Streptomyces coelicolor SCO4290 (Possible trehalose-phosphate synthase)

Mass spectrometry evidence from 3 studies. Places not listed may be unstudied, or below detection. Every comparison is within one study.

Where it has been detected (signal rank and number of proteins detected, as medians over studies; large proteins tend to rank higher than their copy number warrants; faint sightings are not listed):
cultured cells	rank 720 of 2000 (3 studies, 650 to 1000)

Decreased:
strain 2H1A vs wild type — Streptomyces coelicolor colonies grown on SFM agar — 1.5x (n=3)
strain 2H1I vs wild type — Streptomyces coelicolor colonies grown on SFM agar — 2.5x (n=3)
strain 9H1A vs wild type — Streptomyces coelicolor colonies grown on SFM agar — 2.4x (n=3)